**Oryza sativa LOC_Os03g01750 Protein tyrosine phosphatase, putative, expressed**

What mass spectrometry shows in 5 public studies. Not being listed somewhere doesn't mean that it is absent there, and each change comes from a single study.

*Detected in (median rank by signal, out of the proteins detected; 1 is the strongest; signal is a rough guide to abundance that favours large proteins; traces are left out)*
- leaf (Oryza sativa with Magnaporthe oryzae)  no. 850 of 2300 (1 study)
- leaf  no. 1600 of 7700 (4 studies, 870 to 2400)
- seed  no. 1500 of 6000 (1 study)
- anther  no. 1100 of 1700 (1 study)

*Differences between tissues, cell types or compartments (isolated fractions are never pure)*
- seed vs leaf, in Oryza sativa: 1.8x higher (n=3)